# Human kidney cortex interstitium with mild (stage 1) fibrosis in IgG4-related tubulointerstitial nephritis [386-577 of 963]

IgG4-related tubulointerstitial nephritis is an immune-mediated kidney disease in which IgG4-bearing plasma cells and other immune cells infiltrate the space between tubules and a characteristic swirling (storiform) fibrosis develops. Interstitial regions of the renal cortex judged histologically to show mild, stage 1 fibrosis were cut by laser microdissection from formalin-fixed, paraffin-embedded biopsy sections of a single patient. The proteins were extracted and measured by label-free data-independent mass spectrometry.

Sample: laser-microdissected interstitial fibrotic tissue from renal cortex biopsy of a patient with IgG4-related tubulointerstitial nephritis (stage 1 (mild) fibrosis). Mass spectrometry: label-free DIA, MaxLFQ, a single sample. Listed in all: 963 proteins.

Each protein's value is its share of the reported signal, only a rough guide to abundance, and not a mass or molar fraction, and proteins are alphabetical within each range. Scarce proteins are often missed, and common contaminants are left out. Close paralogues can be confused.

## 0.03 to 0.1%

| symbol | protein id | name |
| --- | --- | --- |
| ACIN1 | Q9UKV3 | Apoptotic chromatin condensation inducer in the nucleus |
| ALDH9A1 | P49189 | 4-trimethylaminobutyraldehyde dehydrogenase |
| APEH | P13798 | Acylamino-acid-releasing enzyme |
| ARHGAP4 | P98171 | Rho GTPase-activating protein 4 |
| ATP5F1B | P06576 | ATP synthase F(1) complex subunit beta, mitochondrial |
| ATP6V1B2 | P21281 | V-type proton ATPase subunit B, brain isoform |
| CALD1 | Q05682 | Caldesmon |
| CCDC124 | Q96CT7 | Coiled-coil domain-containing protein 124 |
| CCT2 | P78371 | T-complex protein 1 subunit beta |
| CCT3 | P49368 | T-complex protein 1 subunit gamma |
| CIRBP | Q14011 | Cold-inducible RNA-binding protein |
| CNN2 | Q99439 | Calponin-2 |
| CORO7 | P57737 | Coronin-7 |
| CTBP1 | Q13363 | C-terminal-binding protein 1 |
| CTSD | P07339 | Cathepsin D |
| CYFIP1 | Q7L576 | Cytoplasmic FMR1-interacting protein 1 |
| DBI | P07108 | Acyl-CoA-binding protein |
| DBNL | Q9UJU6 | Drebrin-like protein |
| DDX42 | Q86XP3 | ATP-dependent RNA helicase DDX42 |
| DOCK2 | Q92608 | Dedicator of cytokinesis protein 2 |
| DRG1 | Q9Y295 | Developmentally-regulated GTP-binding protein 1 |
| EIF3A | Q14152 | Eukaryotic translation initiation factor 3 subunit A |
| EIF4A3 | P38919 | Eukaryotic initiation factor 4A-III |
| EIF5 | P55010 | Eukaryotic translation initiation factor 5 |
| ESYT1 | Q9BSJ8 | Extended synaptotagmin-1 |
| F13A1 | P00488 | Coagulation factor XIII A chain |
| FERMT3 | Q86UX7 | Fermitin family homolog 3 |
| FGB | P02675 | Fibrinogen beta chain |
| FLII | Q13045 | Protein flightless-1 homolog |
| FUS | P35637 | RNA-binding protein FUS |
| G6PD | P11413 | Glucose-6-phosphate 1-dehydrogenase |
| GFUS | Q13630 | GDP-L-fucose synthase |
| GLUD1 | P00367 | Glutamate dehydrogenase 1, mitochondrial |
| HDGF | P51858 | Hepatoma-derived growth factor |
| HK1 | P19367 | Hexokinase-1 |
| HNRNPA3 | P51991 | Heterogeneous nuclear ribonucleoprotein A3 |
| HNRNPH3 | P31942 | Heterogeneous nuclear ribonucleoprotein H3 |
| HP1BP3 | Q5SSJ5 | Heterochromatin protein 1-binding protein 3 |
| HSPG2 | P98160 | Basement membrane-specific heparan sulfate proteoglycan core protein |
| HUWE1 | Q7Z6Z7 | E3 ubiquitin-protein ligase HUWE1 |
| HYOU1 | Q9Y4L1 | Hypoxia up-regulated protein 1 |
| IGLV1-47 | P01700 | Immunoglobulin lambda variable 1-47 |
| IL18 | Q14116 | Interleukin-18 |
| IMPDH2 | P12268 | Inosine-5'-monophosphate dehydrogenase 2 |
| ISG20 | Q96AZ6 | Interferon-stimulated gene 20 kDa protein |
| KCTD12 | Q96CX2 | BTB/POZ domain-containing protein KCTD12 |
| MAP4 | P27816 | Microtubule-associated protein 4 |
| MAT2A | P31153 | S-adenosylmethionine synthase isoform type-2 |
| MATR3 | P43243 | Matrin-3 |
| MCM5 | P33992 | DNA replication licensing factor MCM5 |
| MYDGF | Q969H8 | Myeloid-derived growth factor |
| MYO1B | O43795 | Unconventional myosin-Ib |
| NAP1L4 | Q99733 | Nucleosome assembly protein 1-like 4 |
| NMT1 | P30419 | Glycylpeptide N-tetradecanoyltransferase 1 |
| NOP58 | Q9Y2X3 | Nucleolar protein 58 |
| NPEPPS | P55786 | Puromycin-sensitive aminopeptidase |
| NUCB1 | Q02818 | Nucleobindin-1 |
| OLA1 | Q9NTK5 | Obg-like ATPase 1 |
| PA2G4 | Q9UQ80 | Proliferation-associated protein 2G4 |
| PAICS | P22234 | Bifunctional phosphoribosylaminoimidazole carboxylase/phosphoribosylaminoimidazole succinocarboxamide synthetase |
| PDCD4 | Q53EL6 | Programmed cell death protein 4 |
| PDIA4 | P13667 | Protein disulfide-isomerase A4 |
| PFAS | O15067 | Phosphoribosylformylglycinamidine synthase |
| PGD | P52209 | 6-phosphogluconate dehydrogenase, decarboxylating |
| PLEKHO2 | Q8TD55 | Pleckstrin homology domain-containing family O member 2 |
| PPP1R18 | Q6NYC8 | Phostensin |
| PPP1R7 | Q15435 | Protein phosphatase 1 regulatory subunit 7 |
| PREX1 | Q8TCU6 | Phosphatidylinositol 3,4,5-trisphosphate-dependent Rac exchanger 1 protein |
| PRKDC | P78527 | DNA-dependent protein kinase catalytic subunit |
| PRRC2A | P48634 | Protein PRRC2A |
| PSMB2 | P49721 | Proteasome subunit beta type-2 |
| PSMC5 | P62195 | 26S proteasome regulatory subunit 8 |
| PTPN1 | P18031 | Tyrosine-protein phosphatase non-receptor type 1 |
| PYM1 | Q9BRP8 | Partner of Y14 and mago |
| RAB6A | P20340 | Ras-related protein Rab-6A |
| RBM14 | Q96PK6 | RNA-binding protein 14 |
| RBM25 | P49756 | RNA-binding protein 25 |
| RCSD1 | Q6JBY9 | CapZ-interacting protein |
| RHOG | P84095 | Rho-related GTP-binding protein RhoG |
| RPL3 | P39023 | Large ribosomal subunit protein uL3 |
| RPL30 | P62888 | Large ribosomal subunit protein eL30 |
| RTCB | Q9Y3I0 | RNA-splicing ligase RtcB homolog |
| RUVBL1 | Q9Y265 | RuvB-like 1 |
| S100A9 | P06702 | Protein S100-A9 |
| SEC23A | Q15436 | Protein transport protein Sec23A |
| SEC24C | P53992 | Protein transport protein Sec24C |
| SEPTIN2 | Q15019 | Septin-2 |
| SH3BP1 | Q9Y3L3 | SH3 domain-binding protein 1 |
| SLC25A3 | Q00325 | Solute carrier family 25 member 3 |
| SNX2 | O60749 | Sorting nexin-2 |
| SRSF10/SRSF12 | O75494 | Serine/arginine-rich splicing factor 10 |
| STK4 | Q13043 | Serine/threonine-protein kinase 4 |
| TAGLN | Q01995 | Transgelin |
| TCP1 | P17987 | T-complex protein 1 subunit alpha |
| TOR1AIP1 | Q5JTV8 | Torsin-1A-interacting protein 1 |
| TPM4 | P67936 | Tropomyosin alpha-4 chain |
| UBR4 | Q5T4S7 | E3 ubiquitin-protein ligase UBR4 |
| UBXN1 | Q04323 | UBX domain-containing protein 1 |
| USP14 | P54578 | Ubiquitin carboxyl-terminal hydrolase 14 |
| VDAC2 | P45880 | Non-selective voltage-gated ion channel VDAC2 |
| VPS4A | Q9UN37 | Vacuolar protein sorting-associated protein 4A |
| WNK1 | Q9H4A3 | Serine/threonine-protein kinase WNK1 |
| ZC3HAV1 | Q7Z2W4 | Zinc finger CCCH-type antiviral protein 1 |

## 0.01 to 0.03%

| gene name | protein id | protein name |
| --- | --- | --- |
| ADAR | P55265 | Double-stranded RNA-specific adenosine deaminase |
| ADD1 | P35611 | Alpha-adducin |
| ALDH16A1 | Q8IZ83 | Aldehyde dehydrogenase family 16 member A1 |
| AMPD2 | Q01433 | AMP deaminase 2 |
| ARCN1 | P48444 | Coatomer subunit delta |
| ARF5 | P84085 | ADP-ribosylation factor 5 |
| ARHGAP45 | Q92619 | Rho GTPase-activating protein 45 |
| ATP1A1 | P05023 | Sodium/potassium-transporting ATPase subunit alpha-1 |
| BAX | Q07812 | Apoptosis regulator BAX |
| CASP1 | P29466 | Caspase-1 |
| CHTOP | Q9Y3Y2 | Chromatin target of PRMT1 protein |
| CKAP4 | Q07065 | Cytoskeleton-associated protein 4 |
| CORO1B | Q9BR76 | Coronin-1B |
| DDX1 | Q92499 | ATP-dependent RNA helicase DDX1 |
| DHX15 | O43143 | ATP-dependent RNA helicase DHX15 |
| DNM2 | P50570 | Dynamin-2 |
| DPYSL3 | Q14195 | Dihydropyrimidinase-related protein 3 |
| EIF2B4 | Q9UI10 | Translation initiation factor eIF2B subunit delta |
| EIF2S1 | P05198 | Eukaryotic translation initiation factor 2 subunit 1 |
| EIF3D | O15371 | Eukaryotic translation initiation factor 3 subunit D |
| EIF3F | O00303 | Eukaryotic translation initiation factor 3 subunit F |
| EMILIN1 | Q9Y6C2 | EMILIN-1 |
| ERAP1 | Q9NZ08 | Endoplasmic reticulum aminopeptidase 1 |
| FASN | P49327 | Fatty acid synthase |
| FKBP2 | P26885 | Peptidyl-prolyl cis-trans isomerase FKBP2 |
| FSCN1 | Q16658 | Fascin |
| GCLC | P48506 | Glutamate--cysteine ligase catalytic subunit |
| GDI1 | P31150 | Rab GDP dissociation inhibitor alpha |
| GMIP | Q9P107 | GEM-interacting protein |
| H2AZ1/H2AZ2 | P0C0S5 | Histone H2A.Z |
| HNRNPH1 | P31943 | Heterogeneous nuclear ribonucleoprotein H |
| HSPH1 | Q92598 | Heat shock protein 105 kDa |
| IFI16 | Q16666 | Gamma-interferon-inducible protein 16 |
| IGHG3 | P01860 | Immunoglobulin heavy constant gamma 3 |
| IGHV4-61/IGHV4-39/IGHV4-59/… | A0A0C4DH41 | Immunoglobulin heavy variable 4-61 |
| ITIH5 | Q86UX2 | Inter-alpha-trypsin inhibitor heavy chain H5 |
| LMAN1 | P49257 | Protein ERGIC-53 |
| LMAN2 | Q12907 | Vesicular integral-membrane protein VIP36 |
| LXN | Q9BS40 | Latexin |
| MAP1S | Q66K74 | Microtubule-associated protein 1S |
| MCM7 | P33993 | DNA replication licensing factor MCM7 |
| MRE11 | P49959 | Double-strand break repair protein MRE11 |
| MTA2 | O94776 | Metastasis-associated protein MTA2 |
| NSFL1C | Q9UNZ2 | NSFL1 cofactor p47 |
| OGDH | Q02218 | 2-oxoglutarate dehydrogenase complex component E1 |
| PAXX | Q9BUH6 | Protein PAXX |
| PCYT2 | Q99447 | Ethanolamine-phosphate cytidylyltransferase |
| PDXK | O00764 | Pyridoxal kinase |
| PKP1 | Q13835 | Plakophilin-1 |
| PML | P29590 | Protein PML |
| PPP1CA | P62136 | Serine/threonine-protein phosphatase PP1-alpha catalytic subunit |
| PPP1CB | P62140 | Serine/threonine-protein phosphatase PP1-beta catalytic subunit |
| PPP2R1A | P30153 | Serine/threonine-protein phosphatase 2A 65 kDa regulatory subunit A alpha isoform |
| PSMA3 | P25788 | Proteasome subunit alpha type-3 |
| PSMB1 | P20618 | Proteasome subunit beta type-1 |
| PSMB9 | P28065 | Proteasome subunit beta type-9 |
| PYGB | P11216 | Glycogen phosphorylase, brain form |
| RASSF2 | P50749 | Ras association domain-containing protein 2 |
| RBM3 | P98179 | RNA-binding protein 3 |
| RCC2 | Q9P258 | Protein RCC2 |
| RPS11 | P62280 | Small ribosomal subunit protein uS17 |
| RPS26 | P62854 | Small ribosomal subunit protein eS26 |
| RPS6KA3 | P51812 | Ribosomal protein S6 kinase alpha-3 |
| RUVBL2 | Q9Y230 | RuvB-like 2 |
| SART1 | O43290 | U4/U6.U5 tri-snRNP-associated protein 1 |
| SASH3 | O75995 | SAM and SH3 domain-containing protein 3 |
| SF3B1 | O75533 | Splicing factor 3B subunit 1 |
| SF3B3 | Q15393 | Splicing factor 3B subunit 3 |
| SH3KBP1 | Q96B97 | SH3 domain-containing kinase-binding protein 1 |
| SHMT2 | P34897 | Serine hydroxymethyltransferase, mitochondrial |
| SNRPA1 | P09661 | U2 small nuclear ribonucleoprotein A' |
| SNRPD2 | P62316 | Small nuclear ribonucleoprotein Sm D2 |
| SSR4 | P51571 | Translocon-associated protein subunit delta |
| SSRP1 | Q08945 | FACT complex subunit SSRP1 |
| SYNGR2 | O43760 | Synaptogyrin-2 |
| TARS1 | P26639 | Threonine--tRNA ligase 1, cytoplasmic |
| TMX1 | Q9H3N1 | Thioredoxin-related transmembrane protein 1 |
| TNC | P24821 | Tenascin |
| TNS3 | Q68CZ2 | Tensin-3 |
| TRA2B | P62995 | Transformer-2 protein homolog beta |
| TRIM28 | Q13263 | Transcription intermediary factor 1-beta |
| TSC22D4 | Q9Y3Q8 | TSC22 domain family protein 4 |
| UQCRFS1P1/UQCRFS1 | P0C7P4 | Putative cytochrome b-c1 complex subunit Rieske-like protein 1 |
| USP11 | P51784 | Ubiquitin carboxyl-terminal hydrolase 11 |
| USP5 | P45974 | Ubiquitin carboxyl-terminal hydrolase 5 |
| VAV1 | P15498 | Proto-oncogene vav |
| VPS26A | O75436 | Vacuolar protein sorting-associated protein 26A |
| WARS1 | P23381 | Tryptophan--tRNA ligase, cytoplasmic |
| YWHAG | P61981 | 14-3-3 protein gamma |